# Equus caballus LGALS3BP (Galectin-3-binding protein)

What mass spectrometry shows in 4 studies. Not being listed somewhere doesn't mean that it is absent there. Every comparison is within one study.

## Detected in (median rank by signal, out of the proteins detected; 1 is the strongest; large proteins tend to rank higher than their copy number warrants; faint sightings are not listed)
• synovial fluid [no. 120 of 670 (1 study)]
• seminal plasma [no. 120 of 550 (1 study)]

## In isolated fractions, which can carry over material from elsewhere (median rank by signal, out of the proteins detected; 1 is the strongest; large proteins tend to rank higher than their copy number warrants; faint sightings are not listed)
• co-culture, culture medium [no. 170 of 600 (1 study)]
• blood plasma, depleted of abundant proteins [no. 220 of 930 (1 study)]